**Rattus norvegicus Srrm2 (Serine/arginine repetitive matrix 2) [A0A0G2K2M9]**

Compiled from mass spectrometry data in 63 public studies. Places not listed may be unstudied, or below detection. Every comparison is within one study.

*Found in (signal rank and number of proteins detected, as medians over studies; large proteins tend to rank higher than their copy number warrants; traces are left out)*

- R28 cells [rank 75 of 4200 (1 study)]
- spermatocytes [rank 140 of 4300 (1 study)]
- heart primordium [rank 280 of 7200 (1 study)]
- primitive heart tube [rank 320 of 7100 (1 study)]
- INS-1 cells [rank 370 of 5000 (1 study)]
- Sertoli cells [rank 440 of 4400 (1 study)]
- thymus [rank 410 of 3800 (1 study)]
- spermatids [rank 460 of 4200 (1 study)]
- INS-1E cells [rank 770 of 6300 (2 studies, 560 to 980)]
- astrocytes [rank 660 of 3700 (1 study)]
- cardiomyocytes [rank 880 of 5500 (1 study)]
- neurointermediate lobe of pituitary [rank 1000 of 7400 (2 studies, 800 to 1300)]
- cerebellum molecular layer [rank 940 of 5100 (1 study)]
- atrial cardiomyocytes [rank 900 of 4400 (1 study)]
- ependymal cells [rank 510 of 1100 (1 study)]
- bone marrow mesenchymal stromal cells [rank 1300 of 7300 (1 study)]
- cortical neurons [rank 1100 of 4700 (1 study)]
- NR8383 cells [rank 1300 of 6000 (1 study)]
- cultured neuronal cells [rank 1300 of 6300 (1 study)]
- testis [rank 1100 of 4400 (2 studies, 600 to 1600)]
- RCS cells [rank 1000 of 3400 (1 study)]
- cerebellar white matter [rank 1500 of 4900 (1 study)]
- prostate [rank 1300 of 3900 (1 study)]
- kidney [rank 1800 of 7300 (3 studies, 1400 to 2300)]
- PC12 cells [rank 1300 of 3700 (2 studies, 1100 to 1500)]
- submandibular gland [rank 1600 of 4700 (1 study)]
- right atrium [rank 1800 of 5700 (1 study)]
- oligodendrocyte precursor cells [rank 1400 of 3400 (1 study)]
- visual cortex [rank 1100 of 1900 (1 study)]
- brain [rank 2000 of 6100 (2 studies, 1600 to 2400)]
- spinal cord [rank 2100 of 6700 (2 studies, 620 to 3600)]
- left atrium [rank 1900 of 5600 (1 study)]
- lung [rank 2300 of 7600 (2 studies, 1300 to 3200)]
- heart left ventricle [rank 1600 of 3900 (1 study)]
- left ventricle [rank 2000 of 5400 (1 study)]
- hippocampus [rank 1900 of 4800 (7 studies, 1300 to 2900)]
- heart [rank 2100 of 5500 (4 studies, 1800 to 2800)]
- medial amygdala [rank 1900 of 4500 (1 study)]
- skeletal muscle [rank 1800 of 3400 (1 study)]
- cardiomyocyte-neuron co-culture [rank 1600 of 2500 (1 study)]
- right ventricle [rank 2300 of 5300 (1 study)]
- medial prefrontal cortex [rank 2200 of 4500 (1 study)]
- nucleus accumbens [rank 2600 of 5900 (2 studies, 2500 to 2700)]
- liver [rank 2100 of 3700 (7 studies, 1500 to 2800)]
- neocortex [rank 2100 of 3300 (1 study)]
- cerebral cortex [rank 2400 of 3900 (1 study)]
- glomerulus [rank 3200 of 6200 (1 study)]
- trigeminal ganglion [rank 2900 of 4800 (1 study)]
- kidney tubules [rank 3300 of 5900 (1 study)]
- frontal cortex [rank 3300 of 4800 (1 study)]

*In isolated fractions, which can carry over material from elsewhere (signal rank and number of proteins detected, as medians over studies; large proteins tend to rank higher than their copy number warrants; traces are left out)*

- INS-1E cells, nucleus [rank 220 of 9300 (1 study)]
- cardiomyocytes, membranes and myofilaments [rank 420 of 1500 (1 study)]

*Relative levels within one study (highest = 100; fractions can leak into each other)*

- testis 100, kidney 38, lung 37, skeletal muscle 22
- fractions of INS-1E cells: nucleus 100, whole 11, membranes 2, cytoplasm 1

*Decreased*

- cryoapplication spinal cord injury site vs intact (15 h) — spinal cord of adult Sprague-Dawley rats — 1.6× (n=2)

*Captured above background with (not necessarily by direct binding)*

- wild-type 14-3-3 pull-down vs K49E mutant 14-3-3 pull-down, both with vehicle — GST-14-3-3 epsilon pull-downs from cortical neuron lysate of embryonic rats — quantified only in WT vehicle (n=3)

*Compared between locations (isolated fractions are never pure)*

- defect callus with scaffold vs contralateral bone, non-diabetic rats, 21 days — femoral bone tissue of rats — 1.5× lower (n=4)
- cytoplasm vs total lysate — Rattus norvegicus INS-1E cells — 28× lower (n=3)
- membrane fraction vs total lysate — Rattus norvegicus INS-1E cells — 6.3× lower (n=3)
- nucleus vs total lysate — Rattus norvegicus INS-1E cells — 8.7× higher (n=3)
- testis vs kidney — Rattus norvegicus — 2.7× higher (n=4)
- testis vs liver — Rattus norvegicus — 2.1× higher (n=3)

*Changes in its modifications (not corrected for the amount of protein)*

- S1066 phosphorylation (A0A0G2K2M9): hyperosmotic stress vs untreated — differentiated rat L6 myotubes — 4.6× lower (n=3)
- S1070 phosphorylation (A0A0G2K2M9): hyperosmotic stress vs untreated — differentiated rat L6 myotubes — 1.6× lower (n=3)
- S1079 phosphorylation (A0A0G2K2M9): hyperosmotic stress vs untreated — differentiated rat L6 myotubes — 1.6× lower (n=3)
- S1153 phosphorylation (A0A0G2K2M9): hyperosmotic stress vs untreated — differentiated rat L6 myotubes — 1.7× lower (n=3)
- S1196 phosphorylation (A0A0G2K2M9): hyperosmotic stress vs untreated — differentiated rat L6 myotubes — 1.7× higher (n=3)
- S1211 phosphorylation (A0A0G2K2M9): hyperosmotic stress vs untreated — differentiated rat L6 myotubes — 3.1× lower (n=3)
- S1383 phosphorylation (A0A0G2K2M9): aripiprazole vs untreated — differentiated rat L6 myotubes — 3.5× higher (n=4)
- S1402 and/or S1403 phosphorylation (A0A0G2K2M9): hyperosmotic stress vs untreated — differentiated rat L6 myotubes — 3× lower (n=3)
- S1417 phosphorylation (A0A0G2K2M9): hyperosmotic stress vs untreated — differentiated rat L6 myotubes — 2.6× lower (n=3)
- S1441 phosphorylation (A0A0G2K2M9): hyperosmotic stress vs untreated — differentiated rat L6 myotubes — 1.5× higher (n=3)
- S1468 and/or T1470 phosphorylation (A0A0G2K2M9): hyperosmotic stress vs untreated — differentiated rat L6 myotubes — 3.3× lower (n=3)
- S1478 phosphorylation (A0A0G2K2M9): hyperosmotic stress vs untreated — differentiated rat L6 myotubes — 1.8× higher (n=3)
- S1500 phosphorylation (A0A0G2K2M9): hyperosmotic stress vs untreated — differentiated rat L6 myotubes — 2× lower (n=3)
- S1501 phosphorylation (A0A0G2K2M9): hyperosmotic stress vs untreated — differentiated rat L6 myotubes — 1.8× lower (n=3)
- S1650 phosphorylation (A0A0G2K2M9): hyperosmotic stress vs untreated — differentiated rat L6 myotubes — 9.1× lower (n=3)
- S1652 phosphorylation (A0A0G2K2M9): hyperosmotic stress vs untreated — differentiated rat L6 myotubes — 9.1× lower (n=3)
- S1686 and/or S1690 phosphorylation (A0A0G2K2M9): hyperosmotic stress vs untreated — differentiated rat L6 myotubes — 10× lower (n=3)
- S1721 and/or S1723 phosphorylation (A0A0G2K2M9): hyperosmotic stress vs untreated — differentiated rat L6 myotubes — 2.1× lower (n=3)
- S1801 and/or T1803 phosphorylation (A0A0G2K2M9): hyperosmotic stress vs untreated — differentiated rat L6 myotubes — 3.5× lower (n=3)
- S1813 phosphorylation (A0A0G2K2M9): hyperosmotic stress vs untreated — differentiated rat L6 myotubes — 3.5× lower (n=3)
- S1816 phosphorylation (A0A0G2K2M9): hyperosmotic stress vs untreated — differentiated rat L6 myotubes — 4.3× lower (n=3)
- S1879 phosphorylation (A0A0G2K2M9): hyperosmotic stress vs untreated — differentiated rat L6 myotubes — 17× lower (n=3)
- S1881 and/or T1883 phosphorylation (A0A0G2K2M9): hyperosmotic stress vs untreated — differentiated rat L6 myotubes — 5.8× lower (n=3)
- S1893 and/or T1895 phosphorylation (A0A0G2K2M9): thapsigargin vs untreated — differentiated rat L6 myotubes — quantified only in thapsigargin (n=4)
- S1916 and/or S1918 phosphorylation (A0A0G2K2M9): hyperosmotic stress vs untreated — differentiated rat L6 myotubes — 6.8× lower (n=3)
- S1928 phosphorylation (A0A0G2K2M9): hyperosmotic stress vs untreated — differentiated rat L6 myotubes — 7.3× lower (n=3)
- S1931 phosphorylation (A0A0G2K2M9): hyperosmotic stress vs untreated — differentiated rat L6 myotubes — 5.8× lower (n=3)
- S1976 and/or T1978 phosphorylation (A0A0G2K2M9): hyperosmotic stress vs untreated — differentiated rat L6 myotubes — 3.2× lower (n=3)
- S1986 phosphorylation (A0A0G2K2M9): myocardial hypertrophy and fibrosis model vs control — rat cardiac cells in an in vitro model of myocardial hypertrophy and fibrosis — 2× higher (n=3)
- S2023 and/or S2027 phosphorylation (A0A0G2K2M9): hyperosmotic stress vs untreated — differentiated rat L6 myotubes — 4.9× lower (n=3)
- S2079 phosphorylation (A0A0G2K2M9): AICAR and A-769662 vs untreated — differentiated rat L6 myotubes — 2.8× lower (n=3)
- S220 phosphorylation (A0A0G2K2M9): berberine vs untreated — differentiated rat L6 myotubes — 3.4× higher (n=4)
- S220 phosphorylation (A0A0G2K2M9): DNP vs untreated — differentiated rat L6 myotubes — 2.9× higher (n=4)
- S2384 phosphorylation (A0A0G2K2M9): hyperosmotic stress vs untreated — differentiated rat L6 myotubes — 3.9× lower (n=3)
- S295 phosphorylation (A0A0G2K2M9): hyperosmotic stress vs untreated — differentiated rat L6 myotubes — 1.9× lower (n=3)
- S348 and/or S350 phosphorylation (A0A0G2K2M9): hyperosmotic stress vs untreated — differentiated rat L6 myotubes — 4.6× lower (n=3)
- S432 phosphorylation (A0A0G2K2M9): hyperosmotic stress vs untreated — differentiated rat L6 myotubes — 6.1× lower (n=3)
- S433 phosphorylation (A0A0G2K2M9): hyperosmotic stress vs untreated — differentiated rat L6 myotubes — 6.6× lower (n=3)
- S437 phosphorylation (A0A0G2K2M9): hyperosmotic stress vs untreated — differentiated rat L6 myotubes — 17× lower (n=3)
- S451 phosphorylation (A0A0G2K2M9): hyperosmotic stress vs untreated — differentiated rat L6 myotubes — 1.9× lower (n=3)
- S475 phosphorylation (A0A0G2K2M9): TPA vs untreated — differentiated rat L6 myotubes — 9.6× higher (n=3)
- S481 and/or S483 phosphorylation (A0A0G2K2M9): hyperosmotic stress vs untreated — differentiated rat L6 myotubes — 2.7× lower (n=3)
- S530 phosphorylation (A0A0G2K2M9): myocardial hypertrophy and fibrosis model vs control — rat cardiac cells in an in vitro model of myocardial hypertrophy and fibrosis — 2× higher (n=3)
- S532 phosphorylation (A0A0G2K2M9): myocardial hypertrophy and fibrosis model vs control — rat cardiac cells in an in vitro model of myocardial hypertrophy and fibrosis — 2× higher (n=3)
- S611 and/or S613 and/or T615 phosphorylation (A0A0G2K2M9): hyperosmotic stress vs untreated — differentiated rat L6 myotubes — 22× lower (n=3)
- S699 and/or S701 and/or S703 phosphorylation (A0A0G2K2M9): hyperosmotic stress vs untreated — differentiated rat L6 myotubes — 14× lower (n=3)
- S721 phosphorylation (A0A0G2K2M9): hyperosmotic stress vs untreated — differentiated rat L6 myotubes — 10× lower (n=3)
- S758 phosphorylation (A0A0G2K2M9): hyperosmotic stress vs untreated — differentiated rat L6 myotubes — 10× lower (n=3)
- S760 phosphorylation (A0A0G2K2M9): hyperosmotic stress vs untreated — differentiated rat L6 myotubes — 10× lower (n=3)
- S784 and/or T786 phosphorylation (A0A0G2K2M9): hyperosmotic stress vs untreated — differentiated rat L6 myotubes — 2.9× lower (n=3)
- S828 phosphorylation (A0A0G2K2M9): hyperosmotic stress vs untreated — differentiated rat L6 myotubes — 1.7× lower (n=3)
- S868 phosphorylation (A0A0G2K2M9): berberine vs untreated — differentiated rat L6 myotubes — 52× lower (n=4)
- S887 phosphorylation (A0A0G2K2M9): TPA vs untreated — differentiated rat L6 myotubes — 6.7× lower (n=3)
- S925 and/or S927 phosphorylation (A0A0G2K2M9): hyperosmotic stress vs untreated — differentiated rat L6 myotubes — 3.3× lower (n=3)
- S960 phosphorylation (A0A0G2K2M9): DNP vs untreated — differentiated rat L6 myotubes — 2.1× higher (n=4)
- S971 phosphorylation (A0A0G2K2M9): hyperosmotic stress vs untreated — differentiated rat L6 myotubes — 1.8× lower (n=3)
- S986 phosphorylation (A0A0G2K2M9): hyperosmotic stress vs untreated — differentiated rat L6 myotubes — 4.1× lower (n=3)
- T1412 phosphorylation (A0A0G2K2M9): hyperosmotic stress vs untreated — differentiated rat L6 myotubes — 2.5× lower (n=3)
- T1695 phosphorylation (A0A0G2K2M9): hyperosmotic stress vs untreated — differentiated rat L6 myotubes — 11× lower (n=3)
- T1815 phosphorylation (A0A0G2K2M9): aripiprazole vs untreated — differentiated rat L6 myotubes — 2.6× higher (n=4)
- T2025 phosphorylation (A0A0G2K2M9): hyperosmotic stress vs untreated — differentiated rat L6 myotubes — 5.1× lower (n=3)
- T2313 phosphorylation (A0A0G2K2M9): myocardial hypertrophy and fibrosis model vs control — rat cardiac cells in an in vitro model of myocardial hypertrophy and fibrosis — 5.1× lower (n=3)
- T840 phosphorylation (A0A0G2K2M9): hyperosmotic stress vs untreated — differentiated rat L6 myotubes — 1.8× lower (n=3)
- T965 phosphorylation (A0A0G2K2M9): hyperosmotic stress vs untreated — differentiated rat L6 myotubes — 2.6× higher (n=3)